## Putative nucleoside diphosphate-sugar hydrolase of the mutt nudix family (A0A131Y0B8), Ixodes ricinus

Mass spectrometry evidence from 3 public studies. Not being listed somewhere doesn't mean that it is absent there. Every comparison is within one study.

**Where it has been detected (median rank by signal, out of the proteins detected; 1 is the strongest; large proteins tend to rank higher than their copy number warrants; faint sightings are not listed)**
midgut — rank 240 of 430 (3 studies, 100 to 340)

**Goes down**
3 days of feeding vs unfed [midgut of adult female Ixodes ricinus ticks]: 4.5× (n=3)
11 days after detachment vs unfed [midgut of adult female Ixodes ricinus ticks]: 2.8× (n=3)